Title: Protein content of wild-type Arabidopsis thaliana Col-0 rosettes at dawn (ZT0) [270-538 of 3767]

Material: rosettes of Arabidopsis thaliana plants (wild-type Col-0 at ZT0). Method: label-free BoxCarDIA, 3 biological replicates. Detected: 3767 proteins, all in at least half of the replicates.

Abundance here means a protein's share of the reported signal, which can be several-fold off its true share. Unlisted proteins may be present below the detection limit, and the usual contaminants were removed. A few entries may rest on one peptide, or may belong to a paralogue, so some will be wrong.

270. RPS20 – Small ribosomal subunit protein bS20c [0.053%]
271. PMDH2 – Malate dehydrogenase 2, peroxisomal [0.053%]
272. At1g24360 – 3-oxoacyl-[acyl-carrier-protein] reductase, chloroplastic [0.053%]
273. CAS – Calcium sensing receptor, chloroplastic [0.052%]
274. RPS24A – Small ribosomal subunit protein eS24z [0.052%]
275. At1g30170 – (thale cress) hypothetical protein [0.052%]
276. At3g08740 – elongation factor P (EF-P) family protein [0.052%]
277. DHAR1 – Glutathione S-transferase DHAR1, mitochondrial [0.052%]
278. MPT3 – Mitochondrial phosphate carrier protein 3, mitochondrial [0.051%]
279. RPL3A – Large ribosomal subunit protein uL3c [0.051%]
280. PBA1 – Proteasome subunit beta type-6 [0.051%]
281. RPL34A – Large ribosomal subunit protein eL34z [0.051%]
282. HEME2 – Uroporphyrinogen decarboxylase 2, chloroplastic [0.051%]
283. AOC2 – Allene oxide cyclase 2, chloroplastic [0.05%]
284. LPD2 – Dihydrolipoyl dehydrogenase 2, mitochondrial [0.05%]
285. AOR – NADPH-dependent alkenal/one oxidoreductase, chloroplastic [0.05%]
286. RPL21A/RPL21E – Large ribosomal subunit protein eL21z/eL21y [0.05%]
287. ADG2 – Glucose-1-phosphate adenylyltransferase large subunit 1, chloroplastic [0.05%]
288. GGAT2 – Glutamate--glyoxylate aminotransferase 2 [0.05%]
289. CFBP1 – Fructose-1,6-bisphosphatase 1, chloroplastic [0.05%]
290. RPS12A – Small ribosomal subunit protein eS12z [0.05%]
291. At1g70730 – Probable phosphoglucomutase, cytoplasmic 2 [0.05%]
292. CPEFG – Elongation factor G, chloroplastic [0.049%]
293. RPL22B/RPL22C – Large ribosomal subunit protein eL22z [0.049%]
294. AT5G14910 – Heavy metal transport/detoxification superfamily protein [0.049%]
295. SHM4 – Serine hydroxymethyltransferase 4 [0.049%]
296. rps19 – Small ribosomal subunit protein uS19c [0.048%]
297. atpI – ATP synthase subunit a, chloroplastic [0.048%]
298. APS3 – ATP-sulfurylase 3, chloroplastic [0.048%]
299. DIT1 – Dicarboxylate transporter 1, chloroplastic [0.048%]
300. PETs – Polyprotein of EF-Ts, chloroplastic [0.048%]
301. CP29A – 29 kDa ribonucleoprotein, chloroplastic [0.048%]
302. CAC2 – Biotin carboxylase, chloroplastic [0.047%]
303. GSTF10 – Glutathione S-transferase F10 [0.047%]
304. GLDP2 – Glycine dehydrogenase (decarboxylating) 2, mitochondrial [0.046%]
305. APS1 – Glucose-1-phosphate adenylyltransferase small subunit, chloroplastic [0.046%]
306. CHLM – Magnesium protoporphyrin IX methyltransferase, chloroplastic [0.046%]
307. RPS5A – Small ribosomal subunit protein uS7z [0.046%]
308. FLA8 – Fasciclin-like arabinogalactan protein 8 [0.046%]
309. PORC – Protochlorophyllide reductase C, chloroplastic [0.046%]
310. rps8 – Small ribosomal subunit protein uS8c [0.046%]
311. At2g37660 – Uncharacterized protein At2g37660, chloroplastic [0.046%]
312. SFGH – S-formylglutathione hydrolase [0.046%]
313. At1g62150 – Mitochondrial transcription termination factor family protein [0.046%]
314. ALDH2B7 – Aldehyde dehydrogenase family 2 member B7, mitochondrial [0.045%]
315. At1g03680 – Thioredoxin M1, chloroplastic [0.045%]
316. VHA-E1 – V-type proton ATPase subunit E1 [0.045%]
317. RPL27AB/RPL27AC – Large ribosomal subunit protein uL15y [0.045%]
318. PDX11 – Pyridoxal 5'-phosphate synthase subunit PDX1.1 [0.045%]
319. IMDH1 – 3-isopropylmalate dehydrogenase 1, chloroplastic [0.045%]
320. PGRL1A – PGR5-like protein 1A, chloroplastic [0.045%]
321. PMDH1 – Malate dehydrogenase 1, peroxisomal [0.044%]
322. ADK1 – Adenosine kinase 1 [0.044%]
323. PDH2 – Pyruvate dehydrogenase E1 component subunit beta-1, mitochondrial [0.044%]
324. ACR11 – ACT domain-containing protein ACR11 [0.044%]
325. At4g18440 – L-Aspartase-like family protein [0.044%]
326. RPS7A – Small ribosomal subunit protein eS7z [0.043%]
327. CP33 – RNA-binding protein CP33, chloroplastic [0.043%]
328. rpl23-A – Large ribosomal subunit protein uL23cz/uL23cy [0.043%]
329. RPS15A – Small ribosomal subunit protein uS19u [0.043%]
330. RPN8B/RPN8A – 26S proteasome non-ATPase regulatory subunit 7 homolog B [0.043%]
331. At1g09640 – Probable elongation factor 1-gamma 1 [0.043%]
332. ACO1 – Aconitate hydratase 1 [0.043%]
333. APR1 – 5'-adenylylsulfate reductase 1, chloroplastic [0.043%]
334. At1g71500 – Rieske (2Fe-2S) domain-containing protein [0.042%]
335. HSP90-3 – Heat shock protein 90-3 [0.042%]
336. YCF54 – Protein YCF54, chloroplastic [0.042%]
337. DAP – LL-diaminopimelate aminotransferase, chloroplastic [0.042%]
338. RPS17A – Small ribosomal subunit protein eS17z [0.042%]
339. CPX1 – Coproporphyrinogen-III oxidase 1, chloroplastic [0.042%]
340. RPL23AA/RPL23AB – Large ribosomal subunit protein uL23z [0.042%]
341. RPL6A – Large ribosomal subunit protein eL6z [0.042%]
342. At1g62780 – dimethylallyl%2C adenosine tRNA methylthiotransferase [0.042%]
343. At3g54400 – Eukaryotic aspartyl protease family protein [0.042%]
344. PREP1 – Presequence protease 1, chloroplastic/mitochondrial [0.042%]
345. NIR1 – Ferredoxin--nitrite reductase, chloroplastic [0.042%]
346. ALDH11A3 – NADP-dependent glyceraldehyde-3-phosphate dehydrogenase [0.041%]
347. RPL1 – Large ribosomal subunit protein uL1c [0.041%]
348. APX3 – L-ascorbate peroxidase 3 [0.041%]
349. RPL30B – Large ribosomal subunit protein eL30y [0.041%]
350. DTC – Mitochondrial dicarboxylate/tricarboxylate transporter DTC [0.041%]
351. AT1G15140.1 – FAD/NAD(P)-binding oxidoreductase [0.041%]
352. AHA1 – ATPase 1, plasma membrane-type [0.041%]
353. LBD32 – LOB domain-containing protein 32 [0.041%]
354. RPS23B – Small ribosomal subunit protein uS12y [0.041%]
355. MET1 – Protein MET1, chloroplastic [0.041%]
356. At1g23190 – Probable phosphoglucomutase, cytoplasmic 1 [0.041%]
357. GRF6 – 14-3-3-like protein G-BOX factor 14 lambda [0.041%]
358. PME3 – Pectinesterase/pectinesterase inhibitor 3 [0.04%]
359. PAB1/PAB2 – Proteasome subunit alpha type-2-A [0.04%]
360. MLP423 – MLP-like protein 423 [0.04%]
361. PPC2 – Phosphoenolpyruvate carboxylase 2 [0.04%]
362. HO1 – Heme oxygenase 1, chloroplastic [0.04%]
363. ATPC – ATP synthase subunit gamma, mitochondrial [0.04%]
364. LPD1 – Dihydrolipoyl dehydrogenase 1, mitochondrial [0.04%]
365. NIT1 – Nitrilase 1 [0.039%]
366. COX2 – Cytochrome c oxidase subunit 2 [0.039%]
367. PED1 – 3-ketoacyl-CoA thiolase 2, peroxisomal [0.039%]
368. At2g21870 – Probable ATP synthase 24 kDa subunit, mitochondrial [0.039%]
369. GDH1 – Glycine cleavage system H protein 1, mitochondrial [0.039%]
370. STR4 – Rhodanese-like domain-containing protein 4, chloroplastic [0.039%]
371. PAE1 – Proteasome subunit alpha type-5-A [0.039%]
372. rps15 – Small ribosomal subunit protein uS15c [0.039%]
373. At3g20820 – Leucine-rich repeat (LRR) family protein [0.039%]
374. PAD1 – Proteasome subunit alpha type-7-A [0.039%]
375. CPN10-2 – 10 kDa chaperonin 2, chloroplastic [0.039%]
376. RPL27 – Large ribosomal subunit protein bL27c [0.038%]
377. GDH3 – Glycine cleavage system H protein 3, mitochondrial [0.038%]
378. VDAC1 – Mitochondrial outer membrane protein porin 1 [0.038%]
379. CORI3 – Cystine lyase CORI3 [0.038%]
380. RPS11A – Small ribosomal subunit protein uS17z [0.038%]
381. RPL14A – Large ribosomal subunit protein eL14z [0.038%]
382. RPL7AB – Large ribosomal subunit protein eL8y [0.038%]
383. AT5G14030.1 – translocon-associated protein beta (TRAPB) family protein [0.038%]
384. At1g14810 – semialdehyde dehydrogenase family protein [0.038%]
385. VHA-B3/VHA-B1 – V-type proton ATPase subunit B3 [0.038%]
386. At3g47520 – Malate dehydrogenase, chloroplastic [0.038%]
387. STR9 – Rhodanese-like domain-containing protein 9, chloroplastic [0.037%]
388. AT5G11200 – DEAD/DEAH box RNA helicase family protein [0.037%]
389. PAP3 – Probable plastid-lipid-associated protein 3, chloroplastic [0.037%]
390. NMT2 – Phosphoethanolamine N-methyltransferase 2 [0.037%]
391. SAM1 – S-adenosylmethionine synthase 1 [0.037%]
392. RPS16-1 – Small ribosomal subunit protein bS16cy [0.037%]
393. ARGAH2 – Arginase 2, chloroplastic/mitochondrial [0.037%]
394. At5g58330 – Malate dehydrogenase [NADP], chloroplastic [0.036%]
395. GSTU19 – Glutathione S-transferase U19 [0.036%]
396. TUBB5 – Tubulin beta-5 chain [0.036%]
397. At1g57720 – Probable elongation factor 1-gamma 2 [0.036%]
398. ALAAT1 – Alanine aminotransferase 1, mitochondrial [0.036%]
399. KAS1 – 3-oxoacyl-[acyl-carrier-protein] synthase I, chloroplastic [0.036%]
400. PER12 – Peroxidase 12 [0.036%]
401. CYP19-1 – Peptidyl-prolyl cis-trans isomerase CYP19-1 [0.035%]
402. PLDALPHA1 – Phospholipase D alpha 1 [0.035%]
403. AT5G42330.1 – hypothetical protein [0.035%]
404. DHAR3 – Glutathione S-transferase DHAR3, chloroplastic [0.035%]
405. PDIL2-1 – Protein disulfide-isomerase like 2-1 [0.035%]
406. At5g19510 – Elongation factor 1-beta 2 [0.035%]
407. At5g02240 – Uncharacterized protein At5g02240 [0.035%]
408. GER3 – Germin-like protein subfamily 3 member 3 [0.035%]
409. RPL10 – Large ribosomal subunit protein uL10c [0.035%]
410. At3g47070 – thylakoid soluble phosphoprotein [0.035%]
411. AT5G19770.1 – tubulin alpha-3 [0.035%]
412. RPL17A – Large ribosomal subunit protein uL22z [0.035%]
413. ADH2 – Alcohol dehydrogenase class-3 [0.035%]
414. MDAR5 – Monodehydroascorbate reductase, chloroplastic/mitochondrial [0.035%]
415. rps2 – Small ribosomal subunit protein uS2c [0.035%]
416. RH3 – DEAD-box ATP-dependent RNA helicase 3, chloroplastic [0.034%]
417. RPL35AC – Large ribosomal subunit protein eL33y [0.034%]
418. AT1G33590 – Leucine-rich repeat (LRR) family protein [0.034%]
419. At1g49750 – Leucine-rich repeat (LRR) family protein [0.034%]
420. RPL35 – Large ribosomal subunit protein bL35c [0.034%]
421. RGGC – RGG repeats nuclear RNA binding protein C [0.034%]
422. At1g09310 – plant/protein (Protein of unknown function%2C DUF538) [0.034%]
423. CLPP5 – ATP-dependent Clp protease proteolytic subunit 5, chloroplastic [0.034%]
424. AT5G17710.1 – Co-chaperone GrpE family protein [0.034%]
425. PGD1 – 6-phosphogluconate dehydrogenase, decarboxylating 1, chloroplastic [0.034%]
426. LHCA1 – Chlorophyll a-b binding protein 6, chloroplastic [0.034%]
427. VHA-C – V-type proton ATPase subunit C [0.034%]
428. XYL1 – Alpha-xylosidase 1 [0.033%]
429. At3g12345 – FKBP-type peptidyl-prolyl cis-trans isomerase [0.033%]
430. psbH – Photosystem II reaction center protein H [0.033%]
431. CYP18-4 – Peptidyl-prolyl cis-trans isomerase CYP18-4 [0.033%]
432. At1g78830 – EP1-like glycoprotein 2 [0.033%]
433. BTF3 – Basic transcription factor 3 [0.033%]
434. PIP1-2 – Aquaporin PIP1-2 [0.032%]
435. PIFI – Protein POST-ILLUMINATION CHLOROPHYLL FLUORESCENCE INCREASE, chloroplastic [0.032%]
436. At3g16670 – Pollen Ole e 1 allergen and extensin family protein [0.032%]
437. ASP2 – Aspartate aminotransferase, cytoplasmic isozyme 1 [0.032%]
438. VHA-c2/VHA-c4 – V-type proton ATPase subunit c2 [0.032%]
439. GLYK – D-glycerate 3-kinase, chloroplastic [0.032%]
440. rps5 – Small ribosomal subunit protein uS5c [0.032%]
441. rps18 – Small ribosomal subunit protein bS18c [0.032%]
442. ALDH2B4 – Aldehyde dehydrogenase family 2 member B4, mitochondrial [0.032%]
443. VIPP1 – Membrane-associated protein VIPP1, chloroplastic [0.032%]
444. At5g02160 – transmembrane protein [0.032%]
445. LAP2 – Leucine aminopeptidase 2, chloroplastic [0.032%]
446. CLPR3 – ATP-dependent Clp protease proteolytic subunit-related protein 3, chloroplastic [0.032%]
447. RPL24B – Large ribosomal subunit protein eL24y [0.032%]
448. CPN60 – Chaperonin CPN60, mitochondrial [0.031%]
449. NIT2 – Nitrilase 2 [0.031%]
450. At2g21530 – SMAD/FHA domain-containing protein [0.031%]
451. GRF9 – 14-3-3-like protein GF14 mu [0.031%]
452. RRF – Ribosome-recycling factor, chloroplastic [0.031%]
453. rps12-A – Small ribosomal subunit protein uS12cz/uS12cy [0.031%]
454. TIP2-2 – Probable aquaporin TIP2-2 [0.031%]
455. RPS10B – Small ribosomal subunit protein eS10y [0.031%]
456. LHCB4.3 – Chlorophyll a-b binding protein CP29.3, chloroplastic [0.031%]
457. RPS19C – Small ribosomal subunit protein eS19x [0.031%]
458. PATL1 – Patellin-1 [0.03%]
459. RPS13 – Small ribosomal subunit protein uS13c [0.03%]
460. MTHFR1 – Methylenetetrahydrofolate reductase (NADH) 1 [0.03%]
461. CCH – Copper transport protein CCH [0.03%]
462. CDSP32 – Thioredoxin-like protein CDSP32, chloroplastic [0.03%]
463. RPS14C – Small ribosomal subunit protein uS11x [0.03%]
464. RRA3 – Arabinosyltransferase RRA3 [0.03%]
465. GDPDL1 – Glycerophosphodiester phosphodiesterase GDPDL1 [0.03%]
466. RPL4A – Large ribosomal subunit protein uL4z [0.03%]
467. accD – Acetyl-coenzyme A carboxylase carboxyl transferase subunit beta, chloroplastic [0.03%]
468. RPN6 – 26S proteasome non-ATPase regulatory subunit 11 homolog [0.03%]
469. OOP – Organellar oligopeptidase A, chloroplastic/mitochondrial [0.03%]
470. MSL4 – Mechanosensitive ion channel protein 4 [0.03%]
471. HHL1 – Protein HHL1, chloroplastic [0.03%]
472. PGM2 – Probable 2,3-bisphosphoglycerate-independent phosphoglycerate mutase 2 [0.03%]
473. PIP2-7 – Aquaporin PIP2-7 [0.029%]
474. LTP1 – Non-specific lipid-transfer protein 1 [0.029%]
475. ABCG36 – ABC transporter G family member 36 [0.029%]
476. RPS17 – Small ribosomal subunit protein uS17c [0.029%]
477. GLN1-2 – Glutamine synthetase cytosolic isozyme 1-2 [0.029%]
478. AT2G36885 – translation initiation factor [0.029%]
479. RPS27A/RPS27B – Small ribosomal subunit protein eS27z [0.029%]
480. VTE3 – 2-methyl-6-phytyl-1,4-hydroquinone methyltransferase, chloroplastic [0.029%]
481. CYFBP – Fructose-1,6-bisphosphatase, cytosolic [0.029%]
482. APT1 – Adenine phosphoribosyltransferase 1, chloroplastic [0.029%]
483. AAE3 – Oxalate--CoA ligase [0.028%]
484. CBBY – CBBY-like protein [0.028%]
485. HSP70-10 – Heat shock 70 kDa protein 10, mitochondrial [0.028%]
486. HSP70-14 – Heat shock 70 kDa protein 14 [0.028%]
487. PBF1 – Proteasome subunit beta type-1 [0.028%]
488. METK3 – S-adenosylmethionine synthase 3 [0.028%]
489. CRD1 – Magnesium-protoporphyrin IX monomethyl ester [oxidative] cyclase, chloroplastic [0.028%]
490. ATP4 – ATP synthase protein MI25 [0.028%]
491. FKBP13 – Peptidyl-prolyl cis-trans isomerase FKBP13, chloroplastic [0.028%]
492. At1g63730 – Disease resistance protein (TIR-NBS-LRR class) family [0.028%]
493. TIP1-2 – Aquaporin TIP1-2 [0.028%]
494. VDAC3 – Mitochondrial outer membrane protein porin 3 [0.028%]
495. PSAH2 – Photosystem I reaction center subunit VI-2, chloroplastic [0.028%]
496. RIDA – Reactive Intermediate Deaminase A, chloroplastic [0.028%]
497. DHAD – Dihydroxy-acid dehydratase, chloroplastic [0.028%]
498. RPL35A – Large ribosomal subunit protein uL29z [0.028%]
499. RPL10AA – Large ribosomal subunit protein uL1z [0.028%]
500. At2g35410 – RNA-binding (RRM/RBD/RNP motifs) family protein [0.028%]
501. ANN1 – Annexin D1 [0.028%]
502. RPS10 – Small ribosomal subunit protein uS10c [0.028%]
503. AIR12 – Auxin-induced in root cultures protein 12 [0.027%]
504. At5g55070 – Dihydrolipoyllysine-residue succinyltransferase component of 2-oxoglutarate dehydrogenase complex 1, mitochondrial [0.027%]
505. OEP80 – Outer envelope protein 80, chloroplastic [0.027%]
506. PBD2 – Proteasome subunit beta type-2-B [0.027%]
507. PAC1 – Proteasome subunit alpha type-4-A [0.027%]
508. PBD1 – Proteasome subunit beta type-2-A [0.027%]
509. NADP-ME2 – NADP-dependent malic enzyme 2 [0.027%]
510. PRXIIF – Peroxiredoxin-2F, mitochondrial [0.027%]
511. At5g13450 – ATP synthase subunit O, mitochondrial [0.027%]
512. RPS24B – Small ribosomal subunit protein eS24y [0.027%]
513. psaD1 – Photosystem I reaction center subunit II-1, chloroplastic [0.027%]
514. SDH1-1 – Succinate dehydrogenase [ubiquinone] flavoprotein subunit 1, mitochondrial [0.027%]
515. UBC28/UBC11/UBC9/… – Ubiquitin-conjugating enzyme E2 28 [0.027%]
516. At2g30170 – Probable protein phosphatase 2C 26 [0.026%]
517. CHC1 – Clathrin heavy chain 1 [0.026%]
518. UBP4/UBP3 – Ubiquitin carboxyl-terminal hydrolase 4 [0.026%, detected in 2 of 3]
519. AT1G65280 – DNAJ heat shock N-terminal domain-containing protein [0.026%]
520. XTH7 – Probable xyloglucan endotransglucosylase/hydrolase protein 7 [0.026%]
521. At1g36280 – L-Aspartase-like family protein [0.026%]
522. PAP13 – Probable plastid-lipid-associated protein 13, chloroplastic [0.026%]
523. BCAT3 – Branched-chain-amino-acid aminotransferase 3, chloroplastic [0.026%]
524. ISPG – 4-hydroxy-3-methylbut-2-en-1-yl diphosphate synthase (ferredoxin), chloroplastic [0.026%]
525. GRF1 – 14-3-3-like protein GF14 chi [0.026%]
526. CICDH – Cytosolic isocitrate dehydrogenase [NADP] [0.026%]
527. APA1 – Aspartic proteinase A1 [0.026%]
528. POP2 – Gamma-aminobutyrate transaminase POP2, mitochondrial [0.026%]
529. GSTF8 – Glutathione S-transferase F8, chloroplastic [0.026%]
530. ADF3 – Actin-depolymerizing factor 3 [0.026%]
531. RPL18 – Large ribosomal subunit protein uL18c [0.026%]
532. RD21A – Cysteine proteinase RD21A [0.026%]
533. BGLU44 – Beta-glucosidase 44 [0.026%]
534. AT1G03220.1 – Eukaryotic aspartyl protease family protein [0.026%]
535. AT5G66530 – Galactose mutarotase-like superfamily protein [0.025%]
536. OST48 – Dolichyl-diphosphooligosaccharide--protein glycosyltransferase 48 kDa subunit [0.025%]
537. At5g07030 – Eukaryotic aspartyl protease family protein [0.025%]
538. OEP161 – Outer envelope pore protein 16-1, chloroplastic [0.025%]